Caenorhabditis elegans cdc-73, Cell division cycle protein 73

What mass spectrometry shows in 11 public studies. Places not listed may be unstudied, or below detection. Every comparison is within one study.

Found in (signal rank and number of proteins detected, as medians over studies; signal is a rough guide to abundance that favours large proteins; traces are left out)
- gonad	#1300 of 2500 (1 study)
- whole animal	#2100 of 5000 (3 studies, 1800 to 2300)
- young adult	#2300 of 5400 (1 study)
- whole organism	#2600 of 5100 (3 studies, 2100 to 3100)
- gravid adult	#2200 of 3400 (1 study)
- whole body	#2900 of 5300 (2 studies, 2600 to 3200)
- L4 larva	#3400 of 6000 (1 study)

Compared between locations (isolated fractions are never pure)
- gonad vs intestine, tissue pooled from five worms [Caenorhabditis elegans]: 13-fold higher (n=4)